## rpmF – Large ribosomal subunit protein bL32 in Clostridioides difficile

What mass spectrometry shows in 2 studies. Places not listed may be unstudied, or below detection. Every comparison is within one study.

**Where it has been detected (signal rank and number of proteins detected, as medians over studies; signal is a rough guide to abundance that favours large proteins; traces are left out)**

* cultured cells: no. 160 of 1700 (2 studies, 130 to 200)
* cultured cells (Clostridioides difficile with Agathobacter rectalis): no. 210 of 1700 (1 study)

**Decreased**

* co-culture with Agathobacter rectalis vs mono-culture [Clostridioides difficile 630 grown anaerobically in mGAM medium]: 1.7x (n=4)